Title: UBE2D1, Ubiquitin-conjugating enzyme E2 D1, Homo sapiens

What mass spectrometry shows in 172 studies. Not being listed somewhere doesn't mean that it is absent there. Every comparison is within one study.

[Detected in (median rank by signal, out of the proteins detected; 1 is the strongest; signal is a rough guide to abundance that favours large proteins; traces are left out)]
- iPSC-derived neural stem cells (Homo sapiens with Dengue virus) [#270 of 1500 (1 study)]
- iPSC-derived neural stem cells [#300 of 1500 (1 study)]
- iPSC-derived neural stem cells (Homo sapiens with Zika virus) [#310 of 1500 (1 study)]
- myotubes [#1200 of 4800 (1 study)]
- iPSC-derived midbrain dopaminergic neurons [#1400 of 6800 (2 studies, 700 to 2100)]
- IMR-90 cells [#1600 of 8100 (1 study)]
- left ventricle [#1500 of 6100 (2 studies, 1100 to 1800)]
- DLD-1 cells [#1800 of 9300 (2 studies, 730 to 2900)]
- mature monocyte-derived dendritic cells (Homo sapiens with human herpesvirus 2) [#1200 of 3800 (1 study)]
- telencephalic organoids [#1500 of 5900 (1 study)]
- microglia [#1700 of 7200 (1 study)]
- neurons [#1500 of 5800 (1 study)]
- double-positive cells [#1500 of 5800 (1 study)]
- A549-ACE2 cells (Homo sapiens with Severe acute respiratory syndrome coronavirus 2) [#1500 of 5200 (1 study)]
- monocyte-derived mature dendritic cells (Homo sapiens with Human alphaherpesvirus 2) [#1300 of 3900 (1 study)]
- A549-ACE2 cells [#1500 of 5100 (1 study)]
- mature monocyte-derived dendritic cells [#1300 of 3800 (1 study)]
- brain organoids (Homo sapiens with Oropouche virus) [#1500 of 5200 (1 study)]
- mature monocyte-derived dendritic cells (Homo sapiens with human herpesvirus 1) [#1300 of 3800 (1 study)]
- monocyte-derived mature dendritic cells [#1300 of 3900 (1 study)]
- interventricular septum [#1600 of 5400 (1 study)]
- monocyte-derived mature dendritic cells (Homo sapiens with Human alphaherpesvirus 1) [#1400 of 3900 (1 study)]
- LPS141 cells [#1900 of 6600 (1 study)]
- lymphoma cell lines [#2300 of 9100 (1 study)]
- head and neck squamous cell carcinoma tumor [#2300 of 9200 (1 study)]
- cholangiocytes [#2100 of 7500 (1 study)]
- NCI-H2030 cells [#1900 of 6200 (1 study)]
- blood neutrophils [#1700 of 4500 (3 studies, 1500 to 2000)]
- iPSC-derived macrophages [#2400 of 9100 (1 study)]
- neural progenitor cells [#2100 of 6500 (2 studies, 1900 to 2300)]
- Tig120 fibroblasts [#1500 of 3500 (1 study)]
- PC-3 cells [#2100 of 6400 (3 studies, 1900 to 2200)]
- Panc-1 cells [#2400 of 7800 (3 studies, 1800 to 4700)]
- trophectoderm-like cells [#2600 of 8600 (1 study)]
- heart [#1800 of 4300 (2 studies, 1300 to 2300)]
- A549 cells [#2300 of 7100 (8 studies, middle half 2100 to 3900)]
- HT-1080 cells [#2700 of 8900 (1 study)]
- myocardium [#1500 of 2800 (1 study)]
- leukemic stem/progenitor cells [#2600 of 7800 (1 study)]
- MDA-MB-231 cells [#2600 of 8200 (4 studies, 640 to 4900)]
- heart left ventricle [#2500 of 6800 (2 studies, 2400 to 2500)]
- prostate cancer cells [#2900 of 9600 (1 study)]
- left atrium [#2200 of 5300 (1 study)]
- differentiated neural progenitor cells [#2400 of 5900 (1 study)]
- jejunal mucosa [#2500 of 6400 (1 study)]
- mobilized peripheral blood CD34+ cells [#2800 of 8300 (1 study)]
- SK-MEL-2 cells [#2500 of 6600 (1 study)]
- monocyte-derived macrophages [#2200 of 4700 (2 studies, 2100 to 2200)]
- induced neurons [#2800 of 7600 (3 studies, 1600 to 2800)]
- right atrium [#2300 of 5300 (1 study)]
- 22Rv1 cells [#2600 of 6700 (3 studies, 1700 to 4100)]
- cortical organoids [#2300 of 4900 (1 study)]
- induced pluripotent stem cells [#2800 of 7500 (6 studies, 1900 to 4400)]
- Caco-2 cells (Homo sapiens with Severe acute respiratory syndrome coronavirus 2) [#2900 of 7400 (1 study)]
- cerebral cortex [#2500 of 5500 (1 study)]
- iPS cells [#2800 of 7100 (2 studies, 2700 to 3000)]
- MCF10A cells [#3100 of 8300 (2 studies, 2700 to 3600)]
- monocytes [#1900 of 3000 (1 study)]
- brain microvascular endothelial cells [#2300 of 4500 (4 studies, 1800 to 3100)]
- THP-1 macrophages [#2600 of 5600 (2 studies, 2100 to 3100)]
- stem cell-derived islets [#2400 of 4700 (1 study)]
- jejunal enteroids [#2900 of 6700 (1 study)]
- melanoma [#3000 of 7300 (1 study)]
- LX-2 cells [#3000 of 7300 (2 studies, 2900 to 3200)]
- HepG2 cells [#3200 of 7900 (4 studies, 1700 to 3500)]
- coronary artery endothelial cells [#2500 of 4800 (1 study)]
- brainstem organoids [#2000 of 3000 (1 study)]
- T-REx-293 cells [#3400 of 8900 (1 study)]
- intestinal epithelial cell monolayers [#2700 of 5500 (1 study)]
- HEK293T cells [#3000 of 6300 (5 studies, 550 to 5300)]
- lung [#3200 of 7300 (2 studies, 2800 to 3700)]
- BT-549 cells [#3200 of 7200 (2 studies, 1700 to 4700)]
- LNCaP cells [#3000 of 6300 (2 studies, 1900 to 4100)]
- jejunal enterocytes [#3000 of 6200 (1 study)]
- neuroepithelial stem cells [#2200 of 3200 (1 study)]
- differentiated neurons [#2200 of 3200 (1 study)]
- Capan-2 cells [#2700 of 4900 (1 study)]
- temporal cortex [#2900 of 5300 (1 study)]
- DU145 cells [#3100 of 6000 (1 study)]
- Jurkat cells [#3400 of 7300 (4 studies, 2000 to 6000)]
- HMC3 cells [#3600 of 8200 (1 study)]
- HPAF-II cells [#2900 of 4900 (1 study)]
- U2OS cells [#3500 of 7400 (3 studies, 1600 to 4400)]
- ovarian tumor [#3300 of 6400 (1 study)]
- organotypic epidermis [#3400 of 6700 (1 study)]
- OPM-2 cells [#3700 of 8100 (1 study)]
- pancreatic stroma [#3000 of 5300 (1 study)]
- OECM-1 cells [#3400 of 6700 (1 study)]
- LP-1 cells [#3800 of 8100 (1 study)]
- HPNE cells [#3000 of 4900 (1 study)]
- K562 cells [#3700 of 7500 (4 studies, 940 to 4700)]
- pancreatic neuroendocrine neoplasm [#3600 of 7000 (1 study)]
- tumor pericytes [#3200 of 5600 (1 study)]
- AGS cells [#3100 of 5200 (2 studies, 3100 to 3200)]
- NB1 cells [#4000 of 8300 (2 studies, 3600 to 4400)]
- stem cell-derived cardiomyocyte aggregates [#2800 of 4000 (1 study)]
- hepatocytes [#3000 of 4500 (1 study)]
- osteoblasts [#3800 of 7100 (1 study)]
- Calu-3 cells (Homo sapiens with Severe acute respiratory syndrome coronavirus 2) [#3900 of 7400 (3 studies, 1700 to 5000)]
- HT-29 cells [#4400 of 9400 (2 studies, 3800 to 4900)]
- Caco-2 cells [#3800 of 7100 (2 studies, 2900 to 4700)]
- embryoid bodies [#3900 of 7200 (1 study)]
- breast tumor [#3700 of 6700 (1 study)]
- iPSC-derived astrocytes (Homo sapiens with JC polyomavirus) [#4000 of 7600 (1 study)]
- osteosarcoma cells [#3900 of 7100 (1 study)]
- MCF-7 cells [#4000 of 7300 (2 studies, 2600 to 5300)]
- bone marrow mesenchymal stem cells [#3900 of 7100 (1 study)]
- MOLT-4 cells [#3300 of 5000 (1 study)]
- cervical squamous cell carcinoma cells [#3800 of 6300 (1 study)]
- ovarian clear cell carcinoma cells [#3800 of 6100 (1 study)]
- 293T cells (Homo sapiens with Severe acute respiratory syndrome coronavirus 2) [#4200 of 7600 (1 study)]
- HCT116 cells [#4100 of 7300 (4 studies, 2800 to 4600)]
- CD4+CCR6+ T cells [#3400 of 5000 (1 study)]
- low-grade serous ovarian carcinoma cell lines [#3600 of 5500 (1 study)]
- A549 cells (Homo sapiens with Simian adenovirus Y25 with Severe acute respiratory syndrome coronavirus 2) [#3900 of 6400 (1 study)]
- THP-1 cells [#3800 of 6000 (1 study)]
- MDA-MB-468 cells [#4100 of 6700 (1 study)]
- 293T cells [#4300 of 7600 (1 study)]
- exocrine pancreas parenchyma [#3800 of 5900 (1 study)]
- giant cell tumor of bone cells [#4200 of 7000 (1 study)]
- Huh7 cells (Homo sapiens with Severe acute respiratory syndrome coronavirus 2) [#4400 of 7600 (1 study)]
- Calu-3 cells [#4400 of 7400 (1 study)]
- Huh7 cells (Homo sapiens with SARS coronavirus) [#4100 of 6500 (1 study)]
- SH-SY5Y cells [#5000 of 9400 (5 studies, 2400 to 6100)]
- cultured cancer cells [#4700 of 8300 (1 study)]
- Huh7 cells [#4400 of 7200 (2 studies, 4200 to 4600)]
- tumor [#4100 of 6200 (1 study)]
- mesenchymal stem cells [#4200 of 6300 (1 study)]
- Huh7 cells (Homo sapiens with MERS coronavirus) [#4400 of 6900 (1 study)]
- RKO cells [#4600 of 7300 (1 study)]
- foreskin fibroblasts [#4600 of 7200 (1 study)]
- LM2 cells [#4600 of 7100 (1 study)]
- U937 cells [#4400 of 6400 (1 study)]
- SNU-C5 cells [#4900 of 8000 (1 study)]
- A673 cells [#4400 of 6300 (1 study)]
- prefrontal cortex [#5100 of 8500 (1 study)]
- pericytes (Homo sapiens with Human immunodeficiency virus 1 with Severe acute respiratory syndrome coronavirus 2) [#4500 of 6500 (1 study)]
- SNU-C5 cells (Homo sapiens with Escherichia coli) [#5400 of 9100 (1 study)]
- placenta barrier model [#4800 of 7000 (1 study)]
- iPSC-derived neuronal cells [#5000 of 7600 (1 study)]
- iPSC-derived neural cells [#5400 of 8300 (1 study)]
- TT cells [#5500 of 8100 (1 study)]

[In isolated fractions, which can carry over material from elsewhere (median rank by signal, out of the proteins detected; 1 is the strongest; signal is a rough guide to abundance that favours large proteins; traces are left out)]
- IMR-90 cells, soluble fraction [#36 of 7100 (1 study)]

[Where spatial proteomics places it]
- cytosol [SGBS preadipocytes, CFBE41o- cells, A549 cells]

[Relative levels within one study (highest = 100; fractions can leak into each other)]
- fractions of neural stem cells: whole 100, cytosol 67, nucleus 26

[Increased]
- human Calu-3 cells; SARS-CoV-2 infection (24 h) vs mock: 1.7-fold (n=3)
- microdissected parenchymal regions of pancreas from pancreatic ductal adenocarcinoma patients; neoplastic parenchyma vs histologically healthy acinar parenchyma: 2-fold (n=9)
- human HT-1080 fibrosarcoma cells; elesclomol with CuCl2 vs vehicle (DMSO): 1.4-fold (n=3)
- human hiPSC-derived Ngn2-induced neurons vs human hiPSCs; Ngn2-induced neurons (18 days) vs hiPSCs: 1.6-fold (n=2)
- human iPSC-derived cells carrying doxycycline-inducible NGN2, cultured feeder-free; day 14 of neuronal induction vs undifferentiated iPSCs: 1.7-fold (n=3)
- immortalized human KM155C25 skeletal muscle satellite cells; differentiation day 3 (72 h) vs proliferating myoblasts (day -1): 1.3-fold (n=3)
- immortalized human KM155C25 skeletal muscle satellite cells; differentiation day 4 (96 h) vs proliferating myoblasts (day -1): 1.5-fold (n=3)
- formalin-fixed paraffin-embedded liver tissue from patients with hepatocellular carcinoma; lymphocyte-rich hepatocellular carcinoma vs adjacent normal tissue: 1.7-fold (n=13)
- human MDA-MB-231 breast cancer cells; palbociclib (7 days) vs DMSO, in serum-containing medium: 1.4-fold (n=2)
- human MDA-MB-231 breast cancer cells; palbociclib (7 days) vs DMSO, serum-free medium for the last 24 h: 1.3-fold (n=3)
- WHO grade I meningioma tumour tissue from patients; formalin-fixed paraffin-embedded vs fresh frozen preservation: 1.5-fold (n=8)
- human MOLM-14 acute myeloid leukemia cells; crenolanib plus HPI-1 combination vs DMSO control: 1.3-fold (n=3)
- human naive pluripotent stem cells differentiated in 2D culture toward trophectoderm; 2% DMSO vs N2B27 medium without DMSO: 1.5-fold

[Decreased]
- extracellular vesicles isolated from human amniotic fluid; term vs second trimester gestation: 1.9-fold (n=6)
- brain tissue from human donors; c9+FTLD-TDP vs healthy control: 1.9-fold (n=10)
- NP-40-soluble fraction of human IMR90 lung fibroblasts; replicative senescent vs proliferative: 2.3-fold (n=4)
- human Ff-I01 iPSCs differentiated into hepatocyte-like cells in 2D culture; day 7 of differentiation vs day 0 iPSCs: 1.9-fold (n=3)
- human Ff-I01 iPSCs differentiated into hepatocyte-like cells in 2D culture; day 9 of differentiation vs day 0 iPSCs: 1.8-fold (n=3)
- human Ff-I01 iPSCs differentiated into hepatocyte-like cells in 2D culture; day 11 of differentiation vs day 0 iPSCs: 2.5-fold (n=3)
- human Ff-I01 iPSCs differentiated into hepatocyte-like cells in 2D culture; day 13 of differentiation vs day 0 iPSCs: 2.7-fold (n=3); this study has 2 more such comparisons
- human MDA-MB-231 breast cancer cells; CASP3 shRNA vs scrambled shRNA, 3 days after transduction: 1.3-fold (n=2)
- pancreatic cells differentiated in vitro from human embryonic stem cell line HUES8; day 59 duct-like organoids vs day 13 pancreatic progenitors: 1.3-fold (n=3)
- human RPE1 cells arrested in G1 with palbociclib; palbociclib alone (enlarged) vs palbociclib plus Torin1 for 6 days: 1.3-fold (n=3)
- human RWPE-1 benign prostate epithelial cells; KSFM vs MEM culture medium in RWPE-1 cells: 1.8-fold (n=3)
- in vitro differentiated human SGBS adipocytes; 10 µM TBBPA vs DMSO (8 days): 1.8-fold (n=4)

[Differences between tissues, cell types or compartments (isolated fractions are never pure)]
- human neural stem cells; nucleus vs whole cell input: 2.9-fold lower (n=4)
- Homo sapiens; hSYN1::dTomato+ neurons vs SOX2::EGFP+ progenitors at day 120: 1.4-fold higher (n=3)
- Homo sapiens skeletal muscle fibers; fast-twitch vs slow-twitch fibers, before training: 1.6-fold higher (n=5)